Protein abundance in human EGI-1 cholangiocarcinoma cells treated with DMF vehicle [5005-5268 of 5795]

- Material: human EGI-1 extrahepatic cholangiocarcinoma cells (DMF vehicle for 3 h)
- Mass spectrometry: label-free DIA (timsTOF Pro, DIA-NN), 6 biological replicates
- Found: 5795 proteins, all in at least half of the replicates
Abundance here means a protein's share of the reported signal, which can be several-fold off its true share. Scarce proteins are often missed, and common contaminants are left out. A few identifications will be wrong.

rank	gene	protein	share (ppm)
5005	TMEM11	Transmembrane protein 11, mitochondrial	18
5006	WARS2	Tryptophan--tRNA ligase, mitochondrial	18
5007	FAM118B	Protein FAM118B	18
5008	ERCC5	DNA excision repair protein ERCC-5	18
5009	OSBPL5	Oxysterol-binding protein-related protein 5	18
5010	PPP2R2D	Serine/threonine-protein phosphatase 2A 55 kDa regulatory subunit B delta isoform	18
5011	POLR2M	DNA-directed RNA polymerase II subunit GRINL1A	18
5012	GNPTG	N-acetylglucosamine-1-phosphotransferase subunit gamma	18
5013	GDAP2	Ganglioside-induced differentiation-associated protein 2	18
5014	TRERF1	Transcriptional-regulating factor 1	18
5015	ATM	Serine-protein kinase ATM	18
5016	SRC	Proto-oncogene tyrosine-protein kinase Src	18
5017	KLHL42	Kelch-like protein 42	18
5018	KYAT1	Kynurenine--oxoglutarate transaminase 1	18
5019	POGLUT2	Protein O-glucosyltransferase 2	18
5020	KIAA0319L	Dyslexia-associated protein KIAA0319-like protein	18
5021	HELZ	Probable helicase with zinc finger domain	18
5022	BRD8	Bromodomain-containing protein 8	18
5023	CDC6	Cell division control protein 6 homolog	18
5024	RAB29	Ras-related protein Rab-7L1	18
5025	FANCI	Fanconi anemia group I protein	18
5026	NSL1	Kinetochore-associated protein NSL1 homolog	18
5027	BCKDHA	2-oxoisovalerate dehydrogenase subunit alpha, mitochondrial	18
5028	KANK2	KN motif and ankyrin repeat domain-containing protein 2	18
5029	UBR3	E3 ubiquitin-protein ligase UBR3	18
5030	LENG9	Leukocyte receptor cluster member 9	18
5031	SEPTIN6	Septin-6	18
5032	PINX1	PIN2/TERF1-interacting telomerase inhibitor 1	18
5033	KIF3B	Kinesin-like protein KIF3B	18
5034	GMIP	GEM-interacting protein	18
5035	UPF3B	Regulator of nonsense transcripts 3B	18
5036	TLR2	Toll-like receptor 2	18
5037	ZNG1A	Zinc-regulated GTPase metalloprotein activator 1A	18
5038	KXD1	KxDL motif-containing protein 1	18
5039	CTDSPL	CTD small phosphatase-like protein	18
5040	FAM210A	Protein FAM210A	18
5041	KCTD3	BTB/POZ domain-containing protein KCTD3	18
5042	ASAP2	Arf-GAP with SH3 domain, ANK repeat and PH domain-containing protein 2	18
5043	PIK3R1	Phosphatidylinositol 3-kinase regulatory subunit alpha	18
5044	RPUSD3	Mitochondrial mRNA pseudouridine synthase RPUSD3	18
5045	GPATCH8	G patch domain-containing protein 8	18
5046	SYNJ2	Synaptojanin-2	18
5047	ARID1B	AT-rich interactive domain-containing protein 1B	18
5048	VSTM2L	V-set and transmembrane domain-containing protein 2-like protein	18
5049	SUDS3	Sin3 histone deacetylase corepressor complex component SDS3	18
5050	PTPN9	Tyrosine-protein phosphatase non-receptor type 9	18
5051	HMGN2	Non-histone chromosomal protein HMG-17	18
5052	TGFB2	Transforming growth factor beta-2 proprotein	18
5053	CENPQ	Centromere protein Q	18
5054	CCDC25	Coiled-coil domain-containing protein 25	18
5055	CLASRP	CLK4-associating serine/arginine rich protein	17
5056	TOP3B	DNA topoisomerase 3-beta-1	17
5057	MTUS1	Microtubule-associated tumor suppressor 1	17
5058	MIOS	GATOR2 complex protein MIOS	17
5059	RNASEH1	Ribonuclease H1	17
5060	ARHGAP10	Rho GTPase-activating protein 10	17
5061	RPP40	Ribonuclease P protein subunit p40	17
5062	SCNN1A	Epithelial sodium channel subunit alpha	17
5063	CYP4F2/CYP4F3	Cytochrome P450 4F2	17
5064	TDRKH	Tudor and KH domain-containing protein	17
5065	GATC	Glutamyl-tRNA(Gln) amidotransferase subunit C, mitochondrial	17
5066	FUT8	Alpha-(1,6)-fucosyltransferase	17
5067	HDAC4	Histone deacetylase 4	17
5068	ANK3	Ankyrin-3	17
5069	PLBD2	Putative phospholipase B-like 2	17
5070	COX15	Heme A synthase COX15	17
5071	CA2	Carbonic anhydrase 2	17
5072	RICTOR	Rapamycin-insensitive companion of mTOR	17
5073	CCDC186	Coiled-coil domain-containing protein 186	17
5074	RMC1	Regulator of MON1-CCZ1 complex	17
5075	ABCD1	ATP-binding cassette sub-family D member 1	17
5076	SESTD1	SEC14 domain and spectrin repeat-containing protein 1	17
5077	ARHGAP8	Rho GTPase-activating protein 8	17
5078	DEF6	Differentially expressed in FDCP 6 homolog	17
5079	TUBGCP6	Gamma-tubulin complex component 6	17
5080	NQO2	Ribosyldihydronicotinamide dehydrogenase [quinone]	17
5081	KIF14	Kinesin-like protein KIF14	17
5082	RETREG2	Reticulophagy regulator 2	17
5083	AEBP2	Zinc finger protein AEBP2	17
5084	SH3RF1	E3 ubiquitin-protein ligase SH3RF1	17
5085	SIPA1	Signal-induced proliferation-associated protein 1	17
5086	PTP4A1	Protein tyrosine phosphatase type IVA 1	17
5087	PPP1R11	E3 ubiquitin-protein ligase PPP1R11	17
5088	ALOX5	Polyunsaturated fatty acid 5-lipoxygenase	17
5089	AGO1	Protein argonaute-1	17
5090	IRF6	Interferon regulatory factor 6	17
5091	PRELID3B	PRELI domain containing protein 3B	17
5092	QSER1	Glutamine and serine-rich protein 1	17
5093	NUBPL	Iron-sulfur cluster transfer protein NUBPL	17
5094	CWC25	Pre-mRNA-splicing factor CWC25 homolog	17
5095	MT-ND1	NADH-ubiquinone oxidoreductase chain 1	17
5096	UBR1	E3 ubiquitin-protein ligase UBR1	17
5097	TP53RK	EKC/KEOPS complex subunit TP53RK	17
5098	YPEL5	Protein yippee-like 5	17
5099	ACYP1	Acylphosphatase-1	17
5100	C2CD5	C2 domain-containing protein 5	17
5101	TIMMDC1	Complex I assembly factor TIMMDC1, mitochondrial	17
5102	DPY19L1	Protein C-mannosyl-transferase DPY19L1	17
5103	CDK8	Cyclin-dependent kinase 8	17
5104	FIGNL1	Fidgetin-like protein 1	17
5105	ARNT	Aryl hydrocarbon receptor nuclear translocator	17
5106	TNRC6A	Trinucleotide repeat-containing gene 6A protein	17
5107	TCF3	Transcription factor E2-alpha	17
5108	MEN1	Menin	17
5109	UGT8	2-hydroxyacylsphingosine 1-beta-galactosyltransferase	17
5110	PBXIP1	Pre-B-cell leukemia transcription factor-interacting protein 1	17
5111	HNMT	Histamine N-methyltransferase	17
5112	MCM10	Protein MCM10 homolog	17
5113	RBM23	Probable RNA-binding protein 23	17
5114	PARVB	Beta-parvin	17
5115	NKTR	NK-tumor recognition protein	17
5116	MED29	Mediator of RNA polymerase II transcription subunit 29	17
5117	BANP	Protein BANP	17
5118	COPS7A	COP9 signalosome complex subunit 7a	17
5119	GTF2E2	Transcription initiation factor IIE subunit beta	16
5120	GPR180	Integral membrane protein GPR180	16
5121	VIPAS39	Spermatogenesis-defective protein 39 homolog	16
5122	MTSS2	Protein MTSS 2	16
5123	IRF2	Interferon regulatory factor 2	16
5124	NR2C2AP	Nuclear receptor 2C2-associated protein	16
5125	CEACAM1	Cell adhesion molecule CEACAM1	16
5126	MX1	Interferon-induced GTP-binding protein Mx1	16
5127	ALAS1	5-aminolevulinate synthase, non-specific, mitochondrial	16
5128	SRSF8	Serine/arginine-rich splicing factor 8	16
5129	NDUFAF7	Protein arginine methyltransferase NDUFAF7, mitochondrial	16
5130	MTHFS	5-formyltetrahydrofolate cyclo-ligase	16
5131	ALKBH3	Alpha-ketoglutarate-dependent dioxygenase alkB homolog 3	16
5132	MINK1	Misshapen-like kinase 1	16
5133	MED24	Mediator of RNA polymerase II transcription subunit 24	16
5134	FARP1	FERM, ARHGEF and pleckstrin domain-containing protein 1	16
5135	UBASH3B	Ubiquitin-associated and SH3 domain-containing protein B	16
5136	PCF11	Pre-mRNA cleavage complex 2 protein Pcf11	16
5137	KMT2A	Histone-lysine N-methyltransferase 2A	16
5138	RAB27B	Ras-related protein Rab-27B	16
5139	PNISR	Arginine/serine-rich protein PNISR	16
5140	ZMYND11	Zinc finger MYND domain-containing protein 11	16
5141	ETV3	ETS translocation variant 3	16
5142	CBX8	Chromobox protein homolog 8	16
5143	TRIM65	E3 ubiquitin-protein ligase TRIM65	16
5144	FARP2	FERM, ARHGEF and pleckstrin domain-containing protein 2	16
5145	PEDS1	Plasmanylethanolamine desaturase 1	16
5146	RNF31	E3 ubiquitin-protein ligase RNF31	16
5147	C1orf198	Uncharacterized protein C1orf198	16
5148	USP16	Ubiquitin carboxyl-terminal hydrolase 16	16
5149	RGL2	Ral guanine nucleotide dissociation stimulator-like 2	16
5150	ELMO2	Engulfment and cell motility protein 2	16
5151	SEPHS2	Selenide, water dikinase 2	16
5152	SBF1	Myotubularin-related protein 5	16
5153	FAM111B	Serine protease FAM111B	16
5154	BIRC5	Baculoviral IAP repeat-containing protein 5	16
5155	BTBD2	BTB/POZ domain-containing protein 2	16
5156	POLG	DNA polymerase subunit gamma-1	16
5157	ABHD17C	Alpha/beta hydrolase domain-containing protein 17C	16
5158	TMEM59	Transmembrane protein 59	16
5159	GSE1	Genetic suppressor element 1	16
5160	PFKFB3	6-phosphofructo-2-kinase/fructose-2,6-bisphosphatase 3	16
5161	ZC3H12C	Probable ribonuclease ZC3H12C	16
5162	MOSPD2	Motile sperm domain-containing protein 2	16
5163	CPNE8	Copine-8	16
5164	NPC2	NPC intracellular cholesterol transporter 2	16
5165	BMP2K	BMP-2-inducible protein kinase	16
5166	SEMA7A	Semaphorin-7A	16
5167	ATR	Serine/threonine-protein kinase ATR	16
5168	PTPN14	Tyrosine-protein phosphatase non-receptor type 14	16
5169	CDCA3	Cell division cycle-associated protein 3	16
5170	C1orf50	Uncharacterized protein C1orf50	16
5171	ARHGEF5	Rho guanine nucleotide exchange factor 5	16
5172	CDC42EP3	Cdc42 effector protein 3	16
5173	DHX34	Probable ATP-dependent RNA helicase DHX34	16
5174	TEC	Tyrosine-protein kinase Tec	16
5175	EPN2	Epsin-2	16
5176	PDZD11	PDZ domain-containing protein 11	16
5177	TAF6	Transcription initiation factor TFIID subunit 6	16
5178	TSC22D4	TSC22 domain family protein 4	16
5179	ZMYM2	Zinc finger MYM-type protein 2	16
5180	AGPAT3	1-acyl-sn-glycerol-3-phosphate acyltransferase gamma	16
5181	PIAS2	E3 SUMO-protein ligase PIAS2	16
5182	LRRC8D	Volume-regulated anion channel subunit LRRC8D	16
5183	ESS2	Splicing factor ESS-2 homolog	16
5184	PDE6D	Retinal rod rhodopsin-sensitive cGMP 3',5'-cyclic phosphodiesterase subunit delta	16
5185	DFFB	DNA fragmentation factor subunit beta	16
5186	SENP6	Sentrin-specific protease 6	15
5187	TMPPE	Transmembrane protein with metallophosphoesterase domain	15
5188	SNAPC3	snRNA-activating protein complex subunit 3	15
5189	HJURP	Holliday junction recognition protein	15
5190	MEX3D	RNA-binding protein MEX3D	15
5191	MARK3	MAP/microtubule affinity-regulating kinase 3	15
5192	ZCRB1	Zinc finger CCHC-type and RNA-binding motif-containing protein 1	15
5193	GLA	Alpha-galactosidase A	15
5194	CTSH	Pro-cathepsin H	15
5195	NUDT1	Oxidized purine nucleoside triphosphate hydrolase	15
5196	STK11IP	Serine/threonine-protein kinase 11-interacting protein	15
5197	COMMD7	COMM domain-containing protein 7	15
5198	DPH6	Diphthine--ammonia ligase	15
5199	MAP3K2	Mitogen-activated protein kinase kinase kinase 2	15
5200	TMEM126B	Complex I assembly factor TMEM126B, mitochondrial	15
5201	FIRRM	FIGNL1-interacting regulator of recombination and mitosis	15
5202	FLVCR1	Choline/ethanolamine transporter FLVCR1	15
5203	KLK6	Kallikrein-6	15
5204	KCTD9	BTB/POZ domain-containing protein KCTD9	15
5205	IFT74	Intraflagellar transport protein 74 homolog	15
5206	CLSPN	Claspin	15
5207	ZNF687	Zinc finger protein 687	15
5208	TBCK	TBC domain-containing protein kinase-like protein	15
5209	APOBEC3G	DNA dC->dU-editing enzyme APOBEC-3G	15
5210	SMC6	Structural maintenance of chromosomes protein 6	15
5211	PECR	Peroxisomal trans-2-enoyl-CoA reductase	15
5212	ARID2	AT-rich interactive domain-containing protein 2	15
5213	CALCOCO1	Calcium-binding and coiled-coil domain-containing protein 1	15
5214	ANKRD50	Ankyrin repeat domain-containing protein 50	15
5215	APAF1	Apoptotic protease-activating factor 1	15
5216	MTMR14	Phosphatidylinositol-3,5-bisphosphate 3-phosphatase MTMR14	15
5217	SPPL2A	Signal peptide peptidase-like 2A	15
5218	TICAM1	TIR domain-containing adapter molecule 1	15
5219	CLK3	Dual specificity protein kinase CLK3	15
5220	PLAUR	Urokinase plasminogen activator surface receptor	15
5221	CAMSAP3	Calmodulin-regulated spectrin-associated protein 3	15
5222	ELP6	Elongator complex protein 6	15
5223	SMARCA2	SWI/SNF-related matrix-associated actin-dependent regulator of chromatin subfamily A member 2	15
5224	TMEM131	Transmembrane protein 131	15
5225	PBX2	Pre-B-cell leukemia transcription factor 2	15
5226	CACUL1	CDK2-associated and cullin domain-containing protein 1	15
5227	PCLAF	PCNA-associated factor	15
5228	USP40	Ubiquitin carboxyl-terminal hydrolase 40	15
5229	ZMIZ2	Zinc finger MIZ domain-containing protein 2	15
5230	EIF4ENIF1	Eukaryotic translation initiation factor 4E transporter	15
5231	NTHL1	Endonuclease III-like protein 1	15
5232	DIAPH2	Protein diaphanous homolog 2	15
5233	POLE2	DNA polymerase epsilon subunit 2	15
5234	SIPA1L3	Signal-induced proliferation-associated 1-like protein 3	15
5235	MTCL1	Microtubule cross-linking factor 1	15
5236	PCIF1	mRNA (2'-O-methyladenosine-N(6)-)-methyltransferase	15
5237	KANSL3	KAT8 regulatory NSL complex subunit 3	15
5238	ANAPC16	Anaphase-promoting complex subunit 16	15
5239	TUBG2	Tubulin gamma-2 chain	15
5240	GPSM2	G-protein-signaling modulator 2	15
5241	PLCB4	1-phosphatidylinositol 4,5-bisphosphate phosphodiesterase beta-4	15
5242	ITPKC	Inositol-trisphosphate 3-kinase C	15
5243	GTF2H2/GTF2H2C	General transcription factor IIH subunit 2	15
5244	OTUD7B	OTU domain-containing protein 7B	15
5245	ZBTB7A	Zinc finger and BTB domain-containing protein 7A	15
5246	DOP1B	Protein DOP1B	15
5247	ABHD17B	Alpha/beta hydrolase domain-containing protein 17B	15
5248	TBC1D1	TBC1 domain family member 1	15
5249	ARMH3	Armadillo-like helical domain-containing protein 3	15
5250	PMS1	PMS1 protein homolog 1	15
5251	CDKN2AIPNL	CDKN2AIP N-terminal-like protein	15
5252	ZMYM1	Zinc finger MYM-type protein 1	15
5253	TIMM17A	Mitochondrial import inner membrane translocase subunit Tim17-A	15
5254	MGAT5	Alpha-1,6-mannosylglycoprotein 6-beta-N-acetylglucosaminyltransferase A	15
5255	KLF5	Krueppel-like factor 5	15
5256	SHROOM3	Protein Shroom3	14
5257	FAM120B	Constitutive coactivator of peroxisome proliferator-activated receptor gamma	14
5258	ABHD13	Protein ABHD13	14
5259	OIP5	Protein Mis18-beta	14
5260	CMIP	C-Maf-inducing protein	14
5261	ZMYM4	Zinc finger MYM-type protein 4	14
5262	KIFAP3	Kinesin-associated protein 3	14
5263	TRAPPC9	Trafficking protein particle complex subunit 9	14
5264	C19orf25	UPF0449 protein C19orf25	14
5265	PRXL2B	Prostamide/prostaglandin F synthase	14
5266	ESRRA	Steroid hormone receptor ERR1	14
5267	TCP11L1	T-complex protein 11-like protein 1	14
5268	FBXO11	F-box only protein 11	14